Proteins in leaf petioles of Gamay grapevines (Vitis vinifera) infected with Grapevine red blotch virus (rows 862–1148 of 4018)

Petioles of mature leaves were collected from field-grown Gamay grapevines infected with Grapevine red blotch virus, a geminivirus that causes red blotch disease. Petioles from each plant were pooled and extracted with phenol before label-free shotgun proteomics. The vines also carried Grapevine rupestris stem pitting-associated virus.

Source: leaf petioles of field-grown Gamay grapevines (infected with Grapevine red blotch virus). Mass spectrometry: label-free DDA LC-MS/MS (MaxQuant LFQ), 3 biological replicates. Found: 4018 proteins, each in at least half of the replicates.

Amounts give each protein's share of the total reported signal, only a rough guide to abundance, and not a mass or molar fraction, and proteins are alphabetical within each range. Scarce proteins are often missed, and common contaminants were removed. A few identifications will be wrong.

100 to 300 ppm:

| gene | name | organism |
| --- | --- | --- |
| ADH3 | Alcohol dehydrogenase 3 | Vitis vinifera |
| ANR | Anthocyanidin reductase ((2S)-flavan-3-ol-forming) | Vitis vinifera |
| CCD1 | 9,10[9,10]carotenoid cleavage dioxygenase | Vitis vinifera |
| DHAR | GST N-terminal domain-containing protein | Vitis vinifera |
| EIF6 | Eukaryotic translation initiation factor 6 | Vitis vinifera |
| GDH | L-galactose dehydrogenase | Vitis vinifera |
| GER6 | Uncharacterized protein | Vitis vinifera |
| GSVIVT00037159001 | Peroxidase 5 | Vitis vinifera |
| hppA | Uncharacterized protein | Vitis vinifera |
| ifrl6 | Isoflavone reductase-like protein 6 | Vitis vinifera |
| METK3 | S-adenosylmethionine synthase 3 | Vitis vinifera |
| msrA | Uncharacterized protein | Vitis vinifera |
| MT | Anthocyanin O-methyltransferase | Vitis vinifera |
| nad9 | NADH dehydrogenase subunit 9 | Vitis vinifera |
| OPR3 | 12-oxophytodienoate reductase 3 protein | Vitis vinifera |
| PFP-BETA | Pyrophosphate--fructose 6-phosphate 1-phosphotransferase subunit beta | Vitis vinifera |
| THI1-1 | Thiamine thiazole synthase 1, chloroplastic | Vitis vinifera |
| TIP1 | Uncharacterized protein | Vitis vinifera |
| Trxh1 | Thioredoxin | Vitis vinifera |
| Trxh3 | Thioredoxin | Vitis vinifera |
| V2 | V2 | Grapevine red blotch virus |
| VITISV_002230 | PHD-type domain-containing protein | Vitis vinifera |
| VITISV_004873 | Polyadenylate-binding protein | Vitis vinifera |
| VITISV_005886 | (S)-2-hydroxy-acid oxidase | Vitis vinifera |
| VITISV_006147 | BURP domain-containing protein | Vitis vinifera |
| VITISV_006765 | Uncharacterized protein | Vitis vinifera |
| VITISV_007913 | Vacuolar protein sorting-associated protein 2-like 1 | Vitis vinifera |
| VITISV_012143 | Aminopeptidase | Vitis vinifera |
| VITISV_012544 | Glycosyltransferase | Vitis vinifera |
| VITISV_012676 | NAD-dependent epimerase/dehydratase domain-containing protein | Vitis vinifera |
| VITISV_013162 | Patellin-3 | Vitis vinifera |
| VITISV_014971 | EF-hand domain-containing protein | Vitis vinifera |
| VITISV_015564 | NTF2 domain-containing protein | Vitis vinifera |
| VITISV_018475 | 40S ribosomal protein S14 | Vitis vinifera |
| VITISV_018854 | Prohibitin | Vitis vinifera |
| VITISV_021053 | Band 7 domain-containing protein | Vitis vinifera |
| VITISV_023381 | Uncharacterized protein | Vitis vinifera |
| VITISV_024553 | Integrase catalytic domain-containing protein | Vitis vinifera |
| VITISV_025150 | RRM domain-containing protein | Vitis vinifera |
| VITISV_027707 | Bifunctional inhibitor/plant lipid transfer protein/seed storage helical domain-containing protein | Vitis vinifera |
| VITISV_028551 | 5-methyltetrahydropteroyltriglutamate--homocysteine S-methyltransferase | Vitis vinifera |
| VITISV_029655 | protein-serine/threonine phosphatase | Vitis vinifera |
| VITISV_030422 | 40S ribosomal protein S28 | Vitis vinifera |
| VITISV_030871 | DUF4057 domain-containing protein | Vitis vinifera |
| VITISV_032016 | Glycine cleavage system P protein | Vitis vinifera |
| VITISV_033219 | 40S ribosomal protein S21 | Vitis vinifera |
| VITISV_035042 | Heme-binding protein 2 | Vitis vinifera |
| VITISV_040193 | Legumain prodomain domain-containing protein | Vitis vinifera |
| VITISV_040459 | Peptidyl-prolyl cis-trans isomerase | Vitis vinifera |
| VITISV_041107 | Stress-response A/B barrel domain-containing protein | Vitis vinifera |
| VIT_00s0179g00300 | MPBQ/MBSQ family SAM-binding methyltransferase profile domain-containing protein | Vitis vinifera |
| VIT_00s0186g00020 | Small ubiquitin-related modifier | Vitis vinifera |
| VIT_00s0227g00170 | t-SNARE coiled-coil homology domain-containing protein | Vitis vinifera |
| VIT_00s0264g00030 | Aconitate hydratase | Vitis vinifera |
| VIT_00s0283g00020 | Ribonuclease | Vitis vinifera |
| VIT_00s0317g00130 | 60S ribosomal protein L35 | Vitis vinifera |
| VIT_00s0370g00020 | Clathrin light chain | Vitis vinifera |
| VIT_00s0490g00010 | Uncharacterized protein | Vitis vinifera |
| VIT_00s0551g00010 | 3-isopropylmalate dehydratase | Vitis vinifera |
| VIT_00s0670g00010 | T-complex protein 1 subunit eta | Vitis vinifera |
| VIT_00s1506g00010 | Ras-related protein RABB1c | Vitis vinifera |
| VIT_00s1995g00010 | phosphoenolpyruvate carboxykinase (ATP) | Vitis vinifera |
| VIT_00s2086g00010 | Fe2OG dioxygenase domain-containing protein | Vitis vinifera |
| VIT_00s2579g00010 | Phosphoserine aminotransferase | Vitis vinifera |
| VIT_01s0011g00570 | X8 domain-containing protein | Vitis vinifera |
| VIT_01s0011g01050 | EGF-like calcium-binding domain-containing protein | Vitis vinifera |
| VIT_01s0011g01300 | Rhamnogalacturonase A/B/Epimerase-like pectate lyase domain-containing protein | Vitis vinifera |
| VIT_01s0011g01900 | GST C-terminal domain-containing protein | Vitis vinifera |
| VIT_01s0011g02710 | Uncharacterized protein | Vitis vinifera |
| VIT_01s0011g02720 | Uncharacterized protein | Vitis vinifera |
| VIT_01s0011g05360 | HMG-Y-related protein A | Vitis vinifera |
| VIT_01s0026g02650 | K Homology domain-containing protein | Vitis vinifera |
| VIT_01s0150g00400 | Calnexin-like 1 | Vitis vinifera |
| VIT_02s0012g00560 | Tobamovirus multiplication protein 2A | Vitis vinifera |
| VIT_02s0012g00580 | Methyltransferase | Vitis vinifera |
| VIT_02s0012g01850 | t-SNARE coiled-coil homology domain-containing protein | Vitis vinifera |
| VIT_02s0012g01860 | RRM domain-containing protein | Vitis vinifera |
| VIT_02s0025g00250 | Protein SPIRAL1-like 2 | Vitis vinifera |
| VIT_02s0025g00900 | 6-phosphogluconate dehydrogenase, decarboxylating | Vitis vinifera |
| VIT_02s0025g04350 | C2 domain-containing protein | Vitis vinifera |
| VIT_02s0025g04550 | Protein HOTHEAD | Vitis vinifera |
| VIT_02s0236g00060 | Bifunctional inhibitor/plant lipid transfer protein/seed storage helical domain-containing protein | Vitis vinifera |
| VIT_02s0236g00100 | Bifunctional inhibitor/plant lipid transfer protein/seed storage helical domain-containing protein | Vitis vinifera |
| VIT_03s0038g01340 | CHCH domain-containing protein | Vitis vinifera |
| VIT_03s0038g02500 | SKP1-like protein | Vitis vinifera |
| VIT_03s0038g03680 | Ubiquitin domain-containing protein DSK2b | Vitis vinifera |
| VIT_03s0063g00010 | Leucine-rich repeat extensin-like protein 3 | Vitis vinifera |
| VIT_03s0063g00020 | Leucine-rich repeat-containing N-terminal plant-type domain-containing protein | Vitis vinifera |
| VIT_03s0063g01110 | Probable N-acetyl-gamma-glutamyl-phosphate reductase, chloroplastic | Vitis vinifera |
| VIT_03s0063g02450 | Coatomer subunit gamma | Vitis vinifera |
| VIT_03s0088g01190 | Malate dehydrogenase | Vitis vinifera |
| VIT_03s0097g00600 | PB1 domain-containing protein | Vitis vinifera |
| VIT_03s0132g00200 | methylmalonate-semialdehyde dehydrogenase (CoA acylating) | Vitis vinifera |
| VIT_04s0008g00630 | Vacuolar protein sorting-associated protein 32-like 2 | Vitis vinifera |
| VIT_04s0008g00640 | ENTH domain-containing protein | Vitis vinifera |
| VIT_04s0008g00790 | Ribosomal eL28/Mak16 domain-containing protein | Vitis vinifera |
| VIT_04s0008g01000 | RNA helicase | Vitis vinifera |
| VIT_04s0008g01490 | SHSP domain-containing protein | Vitis vinifera |
| VIT_04s0008g01530 | SHSP domain-containing protein | Vitis vinifera |
| VIT_04s0008g03050 | acetylglutamate kinase | Vitis vinifera |
| VIT_04s0008g03620 | ER membrane protein complex subunit 1 | Vitis vinifera |
| VIT_04s0008g06540 | Eukaryotic translation initiation factor 5A | Vitis vinifera |
| VIT_04s0008g06780 | Glutathione peroxidase | Vitis vinifera |
| VIT_04s0008g07020 | Rieske domain-containing protein | Vitis vinifera |
| VIT_04s0008g07320 | protein-serine/threonine phosphatase | Vitis vinifera |
| VIT_04s0023g00930 | 60S ribosomal protein L38 | Vitis vinifera |
| VIT_04s0023g02570 | Peroxidase | Vitis vinifera |
| VIT_04s0023g03620 | 26S proteasome non-ATPase regulatory subunit 4 homolog | Vitis vinifera |
| VIT_04s0044g00560 | Histone H3 | Vitis vinifera |
| VIT_05s0020g01470 | Alanyl-transfer RNA synthetases family profile domain-containing protein | Vitis vinifera |
| VIT_05s0020g01490 | Protein RALF-like 33 | Vitis vinifera |
| VIT_05s0020g02150 | CHCH domain-containing protein | Vitis vinifera |
| VIT_05s0020g02220 | procollagen-proline 4-dioxygenase | Vitis vinifera |
| VIT_05s0020g03130 | Phytocyanin domain-containing protein | Vitis vinifera |
| VIT_05s0020g04110 | Early light-induced protein 1, chloroplastic | Vitis vinifera |
| VIT_05s0049g01770 | Eukaryotic translation initiation factor isoform 4E | Vitis vinifera |
| VIT_05s0051g00650 | Probable voltage-gated potassium channel subunit beta | Vitis vinifera |
| VIT_05s0077g01990 | soluble epoxide hydrolase | Vitis vinifera |
| VIT_05s0094g00100 | Peptidylprolyl isomerase | Vitis vinifera |
| VIT_05s0094g01110 | ACT domain-containing protein | Vitis vinifera |
| VIT_05s0094g01120 | 2-alkenal reductase [NAD(P)(+)] | Vitis vinifera |
| VIT_05s0094g01160 | Enoyl reductase (ER) domain-containing protein | Vitis vinifera |
| VIT_06s0004g00480 | Tubulin alpha chain | Vitis vinifera |
| VIT_06s0004g01160 | Formate--tetrahydrofolate ligase | Vitis vinifera |
| VIT_06s0004g01310 | Enoyl-[acyl-carrier-protein] reductase [NADH], chloroplastic | Vitis vinifera |
| VIT_06s0004g05870 | Tubulin beta chain | Vitis vinifera |
| VIT_06s0004g05920 | Proliferating cell nuclear antigen | Vitis vinifera |
| VIT_06s0004g06880 | RanBD1 domain-containing protein | Vitis vinifera |
| VIT_06s0004g07060 | E1 ubiquitin-activating enzyme | Vitis vinifera |
| VIT_06s0009g01990 | Glycosyltransferase | Vitis vinifera |
| VIT_06s0009g03740 | alanine--glyoxylate transaminase | Vitis vinifera |
| VIT_06s0061g00730 | Aquaporin TIP1-1 | Vitis vinifera |
| VIT_06s0061g01120 | UDP-glucuronate decarboxylase | Vitis vinifera |
| VIT_06s0061g01380 | Stress-response A/B barrel domain-containing protein | Vitis vinifera |
| VIT_06s0080g00940 | cyanoalanine nitrilase | Vitis vinifera |
| VIT_07s0005g00070 | Uncharacterized protein | Vitis vinifera |
| VIT_07s0005g01530 | ATP-dependent Clp protease proteolytic subunit | Vitis vinifera |
| VIT_07s0005g02010 | Nitrogen regulatory protein P-II-like | Vitis vinifera |
| VIT_07s0005g02220 | Chlorophyll a-b binding protein, chloroplastic | Vitis vinifera |
| VIT_07s0005g02270 | non-specific serine/threonine protein kinase | Vitis vinifera |
| VIT_07s0005g03660 | NECAP PHear domain-containing protein | Vitis vinifera |
| VIT_07s0005g04970 | NADH dehydrogenase [ubiquinone] 1 alpha subcomplex subunit 13 | Vitis vinifera |
| VIT_07s0031g01190 | MICOS complex subunit MIC60 | Vitis vinifera |
| VIT_07s0031g01330 | alanine--glyoxylate transaminase | Vitis vinifera |
| VIT_07s0104g01800 | glutathione transferase | Vitis vinifera |
| VIT_07s0141g00320 | 2Fe-2S ferredoxin-type domain-containing protein | Vitis vinifera |
| VIT_07s0191g00030 | Ras-related protein Rab11A | Vitis vinifera |
| VIT_08s0007g00290 | Pectin acetylesterase | Vitis vinifera |
| VIT_08s0007g01570 | fructose-bisphosphatase | Vitis vinifera |
| VIT_08s0007g03440 | AB hydrolase-1 domain-containing protein | Vitis vinifera |
| VIT_08s0007g04340 | Peptidylprolyl isomerase | Vitis vinifera |
| VIT_08s0007g05370 | Strictosidine synthase conserved region domain-containing protein | Vitis vinifera |
| VIT_08s0007g06150 | 60S ribosomal protein L6 | Vitis vinifera |
| VIT_08s0007g06190 | TBCC domain-containing protein 1 | Vitis vinifera |
| VIT_08s0007g07280 | Superoxide dismutase | Vitis vinifera |
| VIT_08s0007g07530 | NADPH-dependent aldehyde reductase-like protein, chloroplastic | Vitis vinifera |
| VIT_08s0032g00440 | t-SNARE coiled-coil homology domain-containing protein | Vitis vinifera |
| VIT_08s0040g00600 | NAC-A/B domain-containing protein | Vitis vinifera |
| VIT_08s0040g01710 | Phenylalanine ammonia-lyase | Vitis vinifera |
| VIT_08s0040g02090 | J domain-containing protein | Vitis vinifera |
| VIT_08s0040g02670 | Uncharacterized protein | Vitis vinifera |
| VIT_08s0040g03300 | Histone H2A | Vitis vinifera |
| VIT_08s0040g03320 | Arginine biosynthesis bifunctional protein ArgJ, chloroplastic | Vitis vinifera |
| VIT_08s0056g00710 | HIT domain-containing protein | Vitis vinifera |
| VIT_08s0056g00810 | GrpE protein homolog | Vitis vinifera |
| VIT_08s0058g00820 | Uncharacterized protein | Vitis vinifera |
| VIT_08s0058g00970 | Peroxidase | Vitis vinifera |
| VIT_08s0058g01210 | Non-specific lipid-transfer protein | Vitis vinifera |
| VIT_08s0217g00030 | RanBD1 domain-containing protein | Vitis vinifera |
| VIT_09s0002g00170 | AAA+ ATPase domain-containing protein | Vitis vinifera |
| VIT_09s0002g00970 | 40S ribosomal protein S29 | Vitis vinifera |
| VIT_09s0002g02150 | Histone-binding protein RBBP4-like N-terminal domain-containing protein | Vitis vinifera |
| VIT_09s0002g02500 | Ubiquitin carboxyl-terminal hydrolase | Vitis vinifera |
| VIT_09s0002g02600 | ESCRT-related protein CHMP1A | Vitis vinifera |
| VIT_09s0002g04250 | protein disulfide-isomerase | Vitis vinifera |
| VIT_09s0002g04320 | Photosystem I reaction center subunit VI | Vitis vinifera |
| VIT_09s0002g04330 | Small ribosomal subunit protein uS17c | Vitis vinifera |
| VIT_09s0002g05180 | Cysteine-rich transmembrane domain-containing protein | Vitis vinifera |
| VIT_09s0002g05600 | ABC transporter domain-containing protein | Vitis vinifera |
| VIT_09s0002g05730 | Serine aminopeptidase S33 domain-containing protein | Vitis vinifera |
| VIT_09s0002g06040 | Monothiol glutaredoxin-S15, mitochondrial | Vitis vinifera |
| VIT_10s0003g00530 | Casein kinase substrate phosphoprotein PP28 domain-containing protein | Vitis vinifera |
| VIT_10s0003g01640 | NAD(P)-binding domain-containing protein | Vitis vinifera |
| VIT_10s0003g03260 | Prefoldin subunit 6 | Vitis vinifera |
| VIT_10s0003g03340 | Uncharacterized protein | Vitis vinifera |
| VIT_10s0003g03410 | Uncharacterized protein | Vitis vinifera |
| VIT_10s0003g03510 | Calcyclin-binding protein | Vitis vinifera |
| VIT_10s0003g05320 | Tubulin beta chain | Vitis vinifera |
| VIT_10s0071g01160 | Ferredoxin-thioredoxin reductase, variable chain | Vitis vinifera |
| VIT_10s0116g00550 | Dolichyl-diphosphooligosaccharide--protein glycosyltransferase subunit 3B | Vitis vinifera |
| VIT_10s0116g01260 | Endoplasmic reticulum transmembrane protein | Vitis vinifera |
| VIT_10s0116g01660 | Lactoylglutathione lyase | Vitis vinifera |
| VIT_11s0016g00680 | Beta-galactosidase | Vitis vinifera |
| VIT_11s0016g00900 | aldehyde dehydrogenase (NAD(+)) | Vitis vinifera |
| VIT_11s0016g01380 | KH type-2 domain-containing protein | Vitis vinifera |
| VIT_11s0016g02680 | asparagine--tRNA ligase | Vitis vinifera |
| VIT_11s0016g02950 | Profilin | Vitis vinifera |
| VIT_11s0016g04290 | 3-hydroxyisobutyryl-CoA hydrolase | Vitis vinifera |
| VIT_11s0016g05100 | DNA/RNA-binding protein Alba-like domain-containing protein | Vitis vinifera |
| VIT_11s0016g05570 | Maintenance of Photosystem II under High light 2 C-terminal domain-containing protein | Vitis vinifera |
| VIT_11s0016g05580 | MBD domain-containing protein | Vitis vinifera |
| VIT_11s0037g00930 | GDP-L-fucose synthase | Vitis vinifera |
| VIT_11s0065g00360 | Biotin carboxylase | Vitis vinifera |
| VIT_11s0103g00550 | Subtilisin-like protease SBT2.5 | Vitis vinifera |
| VIT_11s0206g00130 | VAMP-like protein YKT61 | Vitis vinifera |
| VIT_12s0028g01250 | ATP-dependent Clp protease proteolytic subunit | Vitis vinifera |
| VIT_12s0028g02990 | FAS1 domain-containing protein | Vitis vinifera |
| VIT_12s0035g00280 | Transmembrane 9 superfamily member | Vitis vinifera |
| VIT_12s0035g01130 | Elongation factor 1-gamma | Vitis vinifera |
| VIT_12s0035g01740 | dynamin GTPase | Vitis vinifera |
| VIT_12s0057g00670 | Uncharacterized protein | Vitis vinifera |
| VIT_12s0059g01810 | Photosystem II repair protein PSB27-H1, chloroplastic | Vitis vinifera |
| VIT_12s0178g00020 | Endoplasmic reticulum-Golgi intermediate compartment protein 3 | Vitis vinifera |
| VIT_13s0019g00040 | Beta-hexosaminidase | Vitis vinifera |
| VIT_13s0019g00090 | DUF674 domain-containing protein | Vitis vinifera |
| VIT_13s0019g01180 | glucan endo-1,3-beta-D-glucosidase | Vitis vinifera |
| VIT_13s0019g02490 | Cucumisin | Vitis vinifera |
| VIT_13s0019g04190 | Chorismate synthase | Vitis vinifera |
| VIT_13s0019g04640 | PUM-HD domain-containing protein | Vitis vinifera |
| VIT_13s0064g01080 | Thylakoid lumenal 19 kDa protein, chloroplastic | Vitis vinifera |
| VIT_13s0067g02950 | Macro domain-containing protein | Vitis vinifera |
| VIT_13s0073g00250 | Uricase | Vitis vinifera |
| VIT_13s0073g00560 | DnaJ protein-like | Vitis vinifera |
| VIT_13s0101g00060 | ATPase inhibitor | Vitis vinifera |
| VIT_13s0147g00060 | 40S ribosomal protein S25 | Vitis vinifera |
| VIT_13s0156g00180 | Citrate synthase | Vitis vinifera |
| VIT_14s0006g00250 | Cysteine-rich repeat secretory protein 60 | Vitis vinifera |
| VIT_14s0006g00630 | GST N-terminal domain-containing protein | Vitis vinifera |
| VIT_14s0006g02020 | NADH dehydrogenase [ubiquinone] iron-sulfur protein 1, mitochondrial | Vitis vinifera |
| VIT_14s0006g03040 | Ubiquitin receptor RAD23 | Vitis vinifera |
| VIT_14s0030g01900 | ribose-5-phosphate isomerase | Vitis vinifera |
| VIT_14s0030g01910 | PITH domain-containing protein | Vitis vinifera |
| VIT_14s0060g00850 | PsbP C-terminal domain-containing protein | Vitis vinifera |
| VIT_14s0066g00800 | DUF1421 domain-containing protein | Vitis vinifera |
| VIT_14s0066g01780 | Uncharacterized protein | Vitis vinifera |
| VIT_14s0066g01850 | Peroxidase | Vitis vinifera |
| VIT_14s0108g01140 | GOLD domain-containing protein | Vitis vinifera |
| VIT_14s0108g01160 | Pro-resilin | Vitis vinifera |
| VIT_14s0108g01200 | Vesicle transport v-SNARE N-terminal domain-containing protein | Vitis vinifera |
| VIT_14s0128g00760 | AB hydrolase-1 domain-containing protein | Vitis vinifera |
| VIT_14s0171g00100 | Phytocyanin domain-containing protein | Vitis vinifera |
| VIT_14s0171g00430 | Prohibitin | Vitis vinifera |
| VIT_14s0171g00490 | Glucose-6-phosphate 1-dehydrogenase | Vitis vinifera |
| VIT_15s0021g00480 | Dynamin-related protein 1E | Vitis vinifera |
| VIT_15s0021g02050 | Phosphoglycerate mutase-like protein 1 | Vitis vinifera |
| VIT_15s0021g02230 | T-complex protein 1 subunit alpha | Vitis vinifera |
| VIT_15s0024g00390 | Large ribosomal subunit protein uL3c | Vitis vinifera |
| VIT_15s0024g00650 | Upstream activation factor subunit spp27 | Vitis vinifera |
| VIT_15s0046g02200 | Exocyst complex component SEC10b | Vitis vinifera |
| VIT_15s0046g03590 | Short-chain dehydrogenase/reductase | Vitis vinifera |
| VIT_15s0048g01180 | Subtilisin-like protease SBT1.1 | Vitis vinifera |
| VIT_16s0013g00040 | Bifunctional inhibitor/plant lipid transfer protein/seed storage helical domain-containing protein | Vitis vinifera |
| VIT_16s0013g00610 | Protein mago nashi-like 2 | Vitis vinifera |
| VIT_16s0022g02320 | phosphoglucomutase (alpha-D-glucose-1,6-bisphosphate-dependent) | Vitis vinifera |
| VIT_16s0039g02540 | PDZ domain-containing protein | Vitis vinifera |
| VIT_16s0050g01160 | Plectin/eS10 N-terminal domain-containing protein | Vitis vinifera |
| VIT_16s0098g00370 | Uncharacterized protein | Vitis vinifera |
| VIT_16s0098g00970 | Uncharacterized protein | Vitis vinifera |
| VIT_16s0098g01910 | Germin-like protein | Vitis vinifera |
| VIT_17s0000g01690 | argininosuccinate synthase | Vitis vinifera |
| VIT_17s0000g01840 | 3-oxoacyl-[acyl-carrier-protein] reductase | Vitis vinifera |
| VIT_17s0000g03730 | NADH dehydrogenase [ubiquinone] 1 beta subcomplex subunit 10-B | Vitis vinifera |
| VIT_17s0000g06450 | ribulose-phosphate 3-epimerase | Vitis vinifera |
| VIT_17s0000g07450 | glycerophosphodiester phosphodiesterase | Vitis vinifera |
| VIT_17s0000g09110 | 60S ribosomal protein L27a-3 | Vitis vinifera |
| VIT_17s0000g09840 | Adenosylhomocysteinase | Vitis vinifera |
| VIT_17s0119g00120 | Kunitz trypsin inhibitor 2 | Vitis vinifera |
| VIT_18s0001g00480 | CCT-beta | Vitis vinifera |
| VIT_18s0001g01940 | Co-chaperone protein p23 | Vitis vinifera |
| VIT_18s0001g02260 | Proteasome subunit beta type | Vitis vinifera |
| VIT_18s0001g05480 | Uncharacterized protein | Vitis vinifera |
| VIT_18s0001g05630 | K Homology domain-containing protein | Vitis vinifera |
| VIT_18s0001g06720 | Rieske domain-containing protein | Vitis vinifera |
| VIT_18s0001g07340 | Peptidase A1 domain-containing protein | Vitis vinifera |
| VIT_18s0001g09670 | WPP domain-containing protein | Vitis vinifera |
| VIT_18s0001g10780 | Succinate dehydrogenase subunit 5, mitochondrial | Vitis vinifera |
| VIT_18s0001g10830 | Patatin | Vitis vinifera |
| VIT_18s0001g12290 | Outer envelope pore protein 24, chloroplastic | Vitis vinifera |
| VIT_18s0001g12370 | Glucose-6-phosphate isomerase | Vitis vinifera |
| VIT_18s0001g12760 | Proteasome subunit alpha type | Vitis vinifera |
| VIT_18s0001g14040 | Endoglucanase | Vitis vinifera |
| VIT_18s0041g01360 | Protein TIC 40, chloroplastic | Vitis vinifera |
| VIT_18s0122g01320 | Catalase | Vitis vinifera |
| VIT_18s0164g00030 | ATP synthase delta chain, chloroplastic | Vitis vinifera |
| VIT_19s0090g00280 | RRM domain-containing protein | Vitis vinifera |
| VIT_19s0090g01190 | GrpE protein homolog | Vitis vinifera |
| VIT_19s0090g01300 | t-SNARE coiled-coil homology domain-containing protein | Vitis vinifera |